## RHOA Ras homolog family member A in Equus caballus [A0A3Q2HPM2]

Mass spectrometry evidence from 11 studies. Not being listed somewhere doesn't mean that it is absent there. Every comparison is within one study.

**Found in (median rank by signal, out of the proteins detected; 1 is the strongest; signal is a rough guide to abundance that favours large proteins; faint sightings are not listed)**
  endometrium: #130 of 2000 (1 study)
  synovial fluid: #92 of 670 (1 study)
  superficial digital flexor tendon: #440 of 4600 (1 study)
  common digital extensor tendon: #430 of 3800 (1 study)
  deep digital flexor tendon: #510 of 3900 (1 study)
  articular cartilage: #480 of 3000 (1 study)
  right ventricle: #760 of 4600 (1 study)
  yolk sac fluid: #290 of 660 (1 study)
  myofibroblasts: #650 of 3200 (1 study)
  left ventricle: #730 of 3600 (2 studies, 700 to 760)
  right atrium: #760 of 3900 (2 studies, 730 to 790)
  left atrium: #700 of 3100 (3 studies, 670 to 810)
  seminal plasma: #330 of 550 (1 study)
  dental pulp: #570 of 880 (1 study)